## Protein content of human outer foreskin tissue (rows 1–200 of 602)

Outer foreskin was collected at medical male circumcision from adolescent and young adult men in South Africa, with and without an asymptomatic urethral sexually transmitted infection, and both groups are combined here. The outer foreskin is the external, keratinized skin surface of the prepuce. Proteins were matched against a combined human and microbial database, so a few identifications map to entries from other species.

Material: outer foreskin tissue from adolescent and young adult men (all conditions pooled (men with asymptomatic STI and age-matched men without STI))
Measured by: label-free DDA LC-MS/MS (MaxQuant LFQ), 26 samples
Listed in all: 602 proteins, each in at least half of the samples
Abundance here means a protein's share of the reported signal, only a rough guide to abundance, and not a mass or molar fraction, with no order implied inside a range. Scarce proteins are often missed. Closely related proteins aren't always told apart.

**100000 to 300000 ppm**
AHNAK, Neuroblast differentiation-associated protein AHNAK

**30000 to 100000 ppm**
ALB, Albumin
H1-4/H1-3, Histone H1.4
LUM, Lumican

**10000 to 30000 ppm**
APOA1, Apolipoprotein A-I
CALD1, Caldesmon
CALML5, Calmodulin-like protein 5
DCN, Decorin
DSP, Desmoplakin
FLNA, Filamin-A
HSPB1, Heat shock protein beta-1
KRT1, Keratin, type II cytoskeletal 1
KRT10, Keratin, type I cytoskeletal 10
KRT5, Keratin, type II cytoskeletal 5
LGALS7, Galectin-7
LMNA, Prelamin-A/C

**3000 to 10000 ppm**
ACTA2/ACTG2/ACTC1/…, Actin, aortic smooth muscle
AHNAK2, Protein AHNAK2
ANXA1, Annexin A1
ANXA2/ANXA2P2, Annexin A2
CAST, Calpastatin
CAVIN1, Caveolae-associated protein 1
CNN1, Calponin-1
COL1A2, Collagen alpha-2(I) chain
COL6A1, Collagen alpha-1(VI) chain
COL6A3, Collagen alpha-3(VI) chain
CSRP1, Cysteine and glycine-rich protein 1
DES, Desmin
FLG, Filaggrin
GSN, Gelsolin
H2AC14/H2AC12/H2AJ/…, Histone H2A type 1-J
H2BC15, Histone H2B type 1-N
HDGF, Hepatoma-derived growth factor
HMGB1, High mobility group protein B1
HNRNPA1/HNRNPA1L2, Heterogeneous nuclear ribonucleoprotein A1
HNRNPA2B1, Heterogeneous nuclear ribonucleoproteins A2/B1
HNRNPD, Heterogeneous nuclear ribonucleoprotein D0
HNRNPK, Heterogeneous nuclear ribonucleoprotein K
HSPA1B/HSPA1A, Heat shock 70 kDa protein 1B
HSPA5, Endoplasmic reticulum chaperone BiP
HSPE1, 10 kDa heat shock protein, mitochondrial
IVL, Involucrin
KRT14, Keratin, type I cytoskeletal 14
KRTDAP, Keratinocyte differentiation-associated protein
MYL6, Myosin light polypeptide 6
NCL, Nucleolin
OGN, Mimecan
PDIA3, Protein disulfide-isomerase A3
PPL, Periplakin
PRELP, Prolargin
RPLP2, Large ribosomal subunit protein P2
SBSN, Suprabasin
TAGLN, Transgelin
TMSB4X, Thymosin beta-4
TPI1, Triosephosphate isomerase
TPM3, Tropomyosin 3

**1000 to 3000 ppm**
ALDOA, Fructose-bisphosphate aldolase A
ASPRV1, Retroviral-like aspartic protease 1
ATP5F1A, ATP synthase F(1) complex subunit alpha, mitochondrial
BGN, Biglycan
CALML3, Calmodulin-like protein 3
CALR, Calreticulin
CD44, CD44 antigen
CFL1, Cofilin-1
COL3A1, Collagen alpha-1(III) chain
COL6A2, Collagen alpha-2(VI) chain
COX5B, Cytochrome c oxidase subunit 5B, mitochondrial
EEF1A1/EEF1A1P5, Elongation factor 1-alpha 1
EEF1B2, Elongation factor 1-beta
EHD2, EH domain-containing protein 2
ERP29, Endoplasmic reticulum resident protein 29
EVPL, Envoplakin
EZR, Ezrin
F7HPT0
FAU, Ubiquitin-like FUBI-ribosomal protein eS30 fusion protein
FKBP1A, Peptidyl-prolyl cis-trans isomerase FKBP1A
FKBP3, Peptidyl-prolyl cis-trans isomerase FKBP3
FLG2, Filaggrin-2
FLNB, Filamin-B
FUS, RNA-binding protein FUS
G1QTI2
GAPDH, Glyceraldehyde-3-phosphate dehydrogenase
H1-10, Histone H1.10
H2AZ2/H2AZ1, Histone H2A.V
H2BC21/H2BC3/H2BC17/…, Histone H2B type 2-E
H9G7Q6
HMGA1, High mobility group protein HMG-I/HMG-Y
HNRNPA3, Heterogeneous nuclear ribonucleoprotein A3
HNRNPAB, Heterogeneous nuclear ribonucleoprotein A/B
HNRNPC, Heterogeneous nuclear ribonucleoproteins C1/C2
HP/HPR, Haptoglobin
HSPA8, Heat shock cognate 71 kDa protein
HSPD1, 60 kDa heat shock protein, mitochondrial
I3L9T6
JUP, Junction plakoglobin
LAD1, Ladinin-1
LGALS3, Galectin-3
MAP4, Microtubule-associated protein 4
MDH2, Malate dehydrogenase, mitochondrial
MYH11, Myosin-11
MYH9, Myosin-9
MYL9, Myosin regulatory light polypeptide 9
MYLK, Myosin light chain kinase, smooth muscle
NPM1, Nucleophosmin
ORM1, Alpha-1-acid glycoprotein 1
P4HB, Protein disulfide-isomerase
PAFAH1B2, Platelet-activating factor acetylhydrolase IB subunit alpha2
PDAP1, 28 kDa heat- and acid-stable phosphoprotein
PDLIM1, PDZ and LIM domain protein 1
PEBP1, Phosphatidylethanolamine-binding protein 1
PFN1, Profilin-1
PGK1, Phosphoglycerate kinase 1
PKM, Pyruvate kinase PKM
PLEC, Plectin
PRDX1, Peroxiredoxin-1
RBM3, RNA-binding protein 3
RPL23A, Large ribosomal subunit protein uL23
RPL29, Large ribosomal subunit protein eL29
RPS19, Small ribosomal subunit protein eS19
RPS25, Small ribosomal subunit protein eS25
RPS7, Small ribosomal subunit protein eS7
SERBP1, SERPINE1 mRNA-binding protein 1
SET/SETSIP, Protein SET
SFPQ, Splicing factor, proline- and glutamine-rich
SH3BGRL, Adapter SH3BGRL
SORBS1, Sorbin and SH3 domain-containing protein 1
SYNPO2, Synaptopodin-2
TAGLN2, Transgelin-2
TBCA, Tubulin-specific chaperone A
TGFBI, Transforming growth factor-beta-induced protein ig-h3
TMPO, Lamina-associated polypeptide 2, isoforms beta/gamma
TNKS1BP1, 182 kDa tankyrase-1-binding protein
TPD52L2, Tumor protein D54
TPM4, Tropomyosin alpha-4 chain
TPPP3, Tubulin polymerization-promoting protein family member 3
TRIM29, Tripartite motif-containing protein 29
TTR, Transthyretin
TUBB4B, Tubulin beta-4B chain
TXN, Thioredoxin
U3JBU6
VCL, Vinculin
W5Q038
YWHAZ, 14-3-3 protein zeta/delta

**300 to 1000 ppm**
A0A0P4YAQ1
ABI3BP, Target of Nesh-SH3
ACTN4, Alpha-actinin-4
ADIRF, Adipogenesis regulatory factor
AKAP12, A-kinase anchor protein 12
APOA2, Apolipoprotein A-II
APOA4, Apolipoprotein A-IV
ATP5PD, ATP synthase peripheral stalk subunit d, mitochondrial
ATP5PF, ATP synthase peripheral stalk subunit F6, mitochondrial
AZGP1, Zinc-alpha-2-glycoprotein
BTF3, Transcription factor BTF3
CALU, Calumenin
CIRBP, Cold-inducible RNA-binding protein
COL14A1, Collagen alpha-1(XIV) chain
CTTN, Src substrate cortactin
EEF1D, Elongation factor 1-delta
EIF4H, Eukaryotic translation initiation factor 4H
FGA, Fibrinogen alpha chain
H1-0, Histone H1.0
H1-5, Histone H1.5
HINT1, Adenosine 5'-monophosphoramidase HINT1
HNRNPU, Heterogeneous nuclear ribonucleoprotein U
KHSRP, Far upstream element-binding protein 2
KRT15, Keratin, type I cytoskeletal 15
LASP1, LIM and SH3 domain protein 1
MECP2, Methyl-CpG-binding protein 2
MYL12A/MYL12B, Myosin regulatory light chain 12A
NACA, Nascent polypeptide-associated complex subunit alpha
NME2/NME1, Nucleoside diphosphate kinase B
NSFL1C, NSFL1 cofactor p47
NUCB1, Nucleobindin-1
ORM2, Alpha-1-acid glycoprotein 2
PDLIM7, PDZ and LIM domain protein 7
PLIN3, Perilipin-3
PYM1, Partner of Y14 and mago
RAD23B, UV excision repair protein RAD23 homolog B
RBMX, RNA-binding motif protein, X chromosome
RPL22, Large ribosomal subunit protein eL22
RPL27, Large ribosomal subunit protein eL27
RPL38, Large ribosomal subunit protein eL38
RPL4, Large ribosomal subunit protein uL4
RPS10, Small ribosomal subunit protein eS10
S100A9, Protein S100-A9
SCEL, Sciellin
SERPINC1, Antithrombin-III
SOD2, Superoxide dismutase [Mn], mitochondrial
SOD3, Extracellular superoxide dismutase [Cu-Zn]
SPTBN1, Spectrin beta chain, non-erythrocytic 1
STMN1, Stathmin
SYNCRIP, Heterogeneous nuclear ribonucleoprotein Q
SYNM, Synemin
TF, Serotransferrin
TMOD3, Tropomodulin-3
TPD52, Tumor protein D52
W5Q7Z7
YBX3, Y-box-binding protein 3
ZYX, Zyxin

The most abundant proteins mix epidermal structural proteins (keratins 1, 5, 10 and 14, desmoplakin, filaggrin, galectin-7), dermal proteoglycans and collagens (lumican, decorin, prolargin, collagen VI) and smooth-muscle proteins of the dartos layer (desmin, calponin-1, transgelin). Albumin reflects blood and interstitial fluid retained in the tissue.